# Brown adipose tissue lipids of Fads2 knockout versus wild-type mice, negative ion mode

Fads2 encodes delta-6 desaturase, which is needed to convert dietary linoleic (18:2) and alpha-linolenic (18:3) acids into long-chain polyunsaturated fatty acids such as arachidonic acid. Brown adipose tissue from young adult male knockout and wild-type C57BL/6J mice was extracted. It was profiled by reversed-phase LC-MS/MS in negative-ion mode.

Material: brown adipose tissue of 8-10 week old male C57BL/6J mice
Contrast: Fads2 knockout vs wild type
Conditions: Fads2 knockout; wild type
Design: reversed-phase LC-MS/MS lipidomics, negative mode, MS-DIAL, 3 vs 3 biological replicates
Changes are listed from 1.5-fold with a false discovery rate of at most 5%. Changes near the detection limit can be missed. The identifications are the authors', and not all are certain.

Of 469 compounds tested, 54 were higher and 50 lower in “Fads2 knockout” than in “wild type”.

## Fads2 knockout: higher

| metabolite | fold | same direction in |
| --- | --- | --- |
| PI 16:0_20:5 | 6.5× | 3/3 |
| PI 18:1_20:4 | 5.5× | 3/3 |
| PI 17:0_20:5 | 4.9× | 3/3 |
| PE 16:0_20:5 | 4.7× | 3/3 |
| PI 19:0_20:5 | 4.3× | 3/3 |
| PI 18:0_18:2 | 3.8× | 3/3 |
| PI 18:2_20:5 | 3.8× | 3/3 |
| CL 16:0_18:1_16:0_18:2 | 3.7× | 3/3 |
| PE O-18:3_20:5 | 3.6× | 3/3 |
| PE 16:1_20:5 | 3.6× | 3/3 |
| PI 18:1_20:5 | 3.5× | 3/3 |
| CL 16:0_18:2_16:0_18:2 | 3.5× | 3/3 |
| PI 17:0_22:5 | 3.5× | 3/3 |
| LPI 20:5 | 3.4× | 3/3 |
| CL 16:0_18:2_18:1_18:1 | 3.4× | 3/3 |
| CL 16:0_18:1_16:0_18:1 | 3.3× | 3/3 |
| PI 18:1_18:2 | 3.2× | 3/3 |
| FA 24:5 | 3× | 3/3 |
| PI 18:1_22:5 | 3× | 3/3 |
| PI 18:0_18:1 | 2.9× | 3/3 |
| CL 16:0_18:1_18:2_18:2 | 2.9× | 3/3 |
| PE O-16:1/18:2 | 2.9× | 3/3 |
| PE 18:0_20:5 | 2.8× | 3/3 |
| PS 16:0_18:2 | 2.7× | 3/3 |
| LPI 18:1 | 2.7× | 3/3 |
| PE 16:1_18:2 | 2.7× | 3/3 |
| CL 14:0_18:2_16:0_18:2 | 2.7× | 3/3 |
| PE 16:1_16:1 | 2.6× | 3/3 |
| PE O-16:1/20:5 | 2.4× | 3/3 |
| PI 18:0_22:5 | 2.4× | 3/3 |
| PC O-16:1/20:5 | 2.4× | 3/3 |
| CL 16:0_18:2_16:1_18:2 | 2.3× | 3/3 |
| CL 32:1_34:2 | 2.3× | 3/3 |
| PE 18:1_20:5 | 2.3× | 3/3 |
| PG 22:5_22:6 | 2.2× | 3/3 |
| CL 16:0_18:2_18:2_18:2 | 2.2× | 3/3 |
| PS 18:0_22:5 | 2.2× | 3/3 |
| PC 16:0_20:5 | 2.2× | 3/3 |
| PE O-18:1_20:5 | 2.2× | 3/3 |
| PE 18:2_18:2 | 2.2× | 3/3 |
| PE 17:0_20:5 | 2.1× | 3/3 |
| PS 18:1_18:2 | 2.1× | 3/3 |
| PC 14:0_18:2 | 2.1× | 3/3 |
| PI 40:8 | 2× | 3/3 |
| PC 16:1_18:2 | 2× | 3/3 |
| PE 18:1_18:2 | 2× | 3/3 |
| PG 18:1_18:1 | 2× | 3/3 |
| CL 18:2_18:2_18:2_18:3 | 2× | 3/3 |
| PE 18:0_22:5 | 1.9× | 3/3 |
| OxPE 16:0_18:2+1O | 1.9× | 3/3 |
| PS 18:0_20:5 | 1.9× | 3/3 |
| PE O-18:1/22:5 | 1.9× | 3/3 |
| PE O-18:2/22:5 | 1.8× | 3/3 |
| PC 22:1_18:2 | 1.7× | 3/3 |

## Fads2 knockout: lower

| molecule | fold | same direction in |
| --- | --- | --- |
| PC 18:0_20:4 | 12× | 3/3 |
| LPC 20:3 | 10× | 3/3 |
| PC 18:0_20:3 | 9.5× | 3/3 |
| PS 18:0_20:3 | 9.3× | 3/3 |
| DLCL 18:2_18:2 | 9.2× | 3/3 |
| LPC 20:4 | 7.8× | 3/3 |
| PC 16:0_20:4 | 7.5× | 3/3 |
| LPE 20:4 | 7.1× | 3/3 |
| HBMP 16:0_16:0_18:1 | 7× | 3/3 |
| MLCL 38:7 | 6.5× | 3/3 |
| alpha-Tocopherol | 6.5× | 3/3 |
| MLCL 18:1_18:2 | 6.3× | 3/3 |
| FA 22:4 | 6.1× | 3/3 |
| LPI 20:4 | 5.7× | 3/3 |
| FA 20:3 | 5.5× | 3/3 |
| PC O-16:1/20:4 | 5.5× | 3/3 |
| MLCL 18:2_18:2_18:2 | 5× | 3/3 |
| HBMP 16:0-16:0-18:2 | 5× | 3/3 |
| PE O-16:1/20:4 | 4.4× | 3/3 |
| PS 18:0_20:4 | 4.3× | 3/3 |
| PE O-20:1_20:4 | 4.2× | 3/3 |
| FA 24:6 | 4.1× | 3/3 |
| MLCL 18:1_18:2_18:2 | 4× | 3/3 |
| FA 20:4 | 3.9× | 3/3 |
| PE O-18:1/20:4 | 3.9× | 3/3 |
| PC 18:2_20:4 | 3.8× | 3/3 |
| FA 22:3 | 3.8× | 3/3 |
| PE 18:1_20:4 | 3.7× | 3/3 |
| LPC 22:6 | 3.4× | 3/3 |
| PE 16:0_20:4 | 3.3× | 3/3 |
| PE O-16:1/22:4 | 3× | 3/3 |
| PE 16:1_20:4 | 2.8× | 3/3 |
| PE 17:0_20:4 | 2.6× | 3/3 |
| PE 18:0_22:4 | 2.6× | 3/3 |
| PC 24:0_18:1 | 2.5× | 3/3 |
| PC 22:6_22:6 | 2.4× | 3/3 |
| PE O-17:1/20:4 | 2.3× | 3/3 |
| PC 19:0_22:6 | 2.3× | 3/3 |
| HexCer 42:1;O2 | 2.3× | 3/3 |
| PS 40:7 | 2.3× | 3/3 |
| MLCL 36:4 | 2.3× | 3/3 |
| PS 18:0_22:4 | 2.2× | 3/3 |
| PE 24:0_20:4 | 2.2× | 3/3 |
| HexCer 43:1;O3 | 2.1× | 3/3 |
| PI 18:0_22:4 | 2.1× | 3/3 |
| LPS 22:6 | 2.1× | 3/3 |
| PE O-14:1_20:4 | 2.1× | 3/3 |
| FA 17:0 | 2.1× | 3/3 |
| PS 20:4_22:6 | 1.9× | 3/3 |
| FA 19:0 | 1.8× | 3/3 |

Arachidonoyl (20:4) species fall sharply in PC, PE, PS and the lysophospholipids, as do free 20:4 and 22:4. Several monolysocardiolipins and the cardiolipin breakdown product DLCL 18:2_18:2 also decrease, and so does alpha-tocopherol. In contrast, cardiolipins carrying palmitate (16:0) and many PI species rise.